**Chlorocebus sabaeus Calpain 2 (CAPN2)**

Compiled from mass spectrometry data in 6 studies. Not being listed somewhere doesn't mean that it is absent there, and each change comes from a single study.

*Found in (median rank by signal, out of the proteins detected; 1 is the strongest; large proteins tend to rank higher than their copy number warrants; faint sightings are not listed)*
- Vero E6 cells (Chlorocebus sabaeus with Severe acute respiratory syndrome coronavirus 2) [no. 420 of 4300 (5 studies, 350 to 870)]
- COS-7 cells [no. 720 of 7900 (1 study)]
- Vero E6 cells [no. 1200 of 5100 (2 studies, 670 to 1700)]